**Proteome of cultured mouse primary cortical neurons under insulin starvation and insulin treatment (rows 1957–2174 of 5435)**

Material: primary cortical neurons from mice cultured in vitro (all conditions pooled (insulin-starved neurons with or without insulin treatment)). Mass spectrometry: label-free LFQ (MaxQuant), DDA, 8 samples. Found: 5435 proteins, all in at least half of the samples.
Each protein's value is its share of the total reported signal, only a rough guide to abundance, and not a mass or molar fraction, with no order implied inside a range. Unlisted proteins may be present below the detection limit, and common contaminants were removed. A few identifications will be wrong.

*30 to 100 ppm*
• Acadm
• Actc1
• Actl6a
• Adnp
• Agpat3
• Agrn
• Ak3
• Akt3
• Aldh3a2
• Alg10b
• Ankfy1
• Anxa6
• Appl1
• Arcn1
• Atp2b3
• Atp6ap1
• Atp6ap2
• Atxn2l
• Auh
• Bola1
• Bst2
• Cadm4
• Cbx1
• Ccdc88a
• Cd63
• Cd81
• Cdc42bpb
• Cdkn2aip
• Champ1
• Chmp5
• Ciapin1
• Cmip
• Coa7
• Coil
• Commd7
• Cpne4
• Cstf1
• Cstf2
• Ctbp2
• Ctnnbl1
• Ctps1
• Dctn4
• Ddx39a
• Dek
• Denr
• Dhrs1
• Dlg4
• Dnajc6
• Dner
• Dock3
• Drg2
• Efl1
• Eif2b3
• Eif3j1/Eif3j2
• Elmo2
• Elp4
• Enah
• Epn1
• Ergic3
• Exoc6b
• Faah
• Fads1
• Fam136a
• Fat3
• Fmr1
• Fndc3a
• Fsd1l
• G6pc3
• Gabra2
• Gabrb3
• Gfm1
• Gnaz
• Golgb1
• Grk6
• Grm5
• Gsk3a
• Gsr
• Gsto1
• Gtf3c4
• Hgs
• Hm13
• Hmg20a
• Hsd17b7
• Hspa14
• Hspa4l
• Ica1
• Ier3ip1
• Igf2bp1
• Igf2bp3
• Ik
• Impa1
• Ints7
• Irgm1
• Itgb1
• Kif1a
• Klc2
• Kpna6
• Lmna
• Lsm2
• Lsm6
• Lsm7
• Luc7l2
• Madd
• Map2k2
• Map2k4
• Map2k6
• Mapk3
• Mcu
• Mecr
• Mmgt1
• Mrpl23
• Mrpl37
• Mrpl4
• Mrps10
• Mrps35
• Mrrf
• Mta1
• Mta2
• Mtmr9
• Mtx1
• Mycbp2
• Nagk
• Nav1
• Nmt2
• Nop2
• Nrcam
• Nrdc
• Nsd2
• Nudcd3
• Nudt11/Nudt10
• Nup50
• Nup85
• Nup98
• Pabpc4
• Pak1
• Pals2
• Pdcd5
• Pde4b
• Phf20l1
• Pitpnb
• Pitrm1
• Plaa
• Plxna1
• Pmm1
• Pomgnt2
• Ppif
• Ppp1r14b
• Ppp6c
• Prepl
• Prkag1
• Prkar1a
• Ptges2
• Ptp4a1
• Ptpn1
• Rab33b
• Rab3b
• Rae1
• Rap1a
• Rasa1
• Rbm4
• Rcn3
• Rfc5
• Rhot1
• Rmdn1
• Rp1
• Rpf2
• Rpl22l1
• Rrbp1
• Sec11c
• Selenot
• Sgip1
• Sgtb
• Skic8
• Slc1a2
• Slc32a1
• Slc6a1
• Smarcc1
• Snx2
• Son
• Spata31h1
• Srp72
• Srrm2
• Srsf11
• Strn
• Strn3
• Sts
• Stub1
• Sympk
• Taf15
• Tamm41
• Tars1
• Tcerg1
• Tial1
• Tln1
• Tmem132a
• Tmem65
• Tnik
• Tomm34
• Tpm2
• Tpm4
• Trappc3
• Trappc6b
• Tsg101
• Tspan6
• U2surp
• Uba3
• Ube2d1
• Ugp2
• Vamp7
• Vat1l
• Vma21
• Vps16
• Vps4a
• Wdr82
• Ylpm1
• Znf207
• Znrf2
• Zyg11b